== DBI – Acyl-CoA-binding protein in Gallus gallus ==

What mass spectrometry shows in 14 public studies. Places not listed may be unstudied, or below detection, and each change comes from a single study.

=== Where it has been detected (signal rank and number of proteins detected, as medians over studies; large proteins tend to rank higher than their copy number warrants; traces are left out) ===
liver: no. 150 of 3300 (2 studies, 67 to 240)
skeletal muscle: no. 110 of 1000 (1 study)
upper beak epithelium: no. 150 of 1500 (1 study)
brain: no. 530 of 6300 (1 study)
breast muscle: no. 280 of 840 (2 studies, 270 to 290)
egg tooth: no. 380 of 1400 (1 study)
DT40 cells: no. 1500 of 5100 (2 studies, 470 to 2500)
bursa of Fabricius (Gallus gallus with Reticuloendotheliosis virus): no. 1700 of 5600 (1 study)
midbrain: no. 2000 of 5800 (1 study)

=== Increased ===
day 6 vs day 1 of chondrogenic culture [chondrogenic micromass cultures from chicken embryonic limb bud chondroprogenitor cells]: 1.7× (n=3)

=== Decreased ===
resilient vs susceptible birds, 48 h after H7N1 HPAIV infection [blood plasma of Ross 308 broiler chickens]: quantified only in susceptible 48 h (n=2)

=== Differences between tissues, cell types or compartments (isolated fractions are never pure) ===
migrasomes (collagen) vs cell body [Gallus gallus embryo cells]: 1.8× lower (n=3)
migrasomes (trypsin) vs cell body [Gallus gallus embryo cells]: 2× lower (n=2)

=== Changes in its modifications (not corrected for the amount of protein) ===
T35 phosphorylation (Q9PRL8): diapause (cold storage at 16 °C for about a week) vs fresh [chicken embryos (blastoderm)]: 2.3× higher (n=3)
T35 phosphorylation (Q9PRL8): 4 h incubation at 37.8 °C vs diapause [chicken embryos (blastoderm)]: 2× lower (n=3)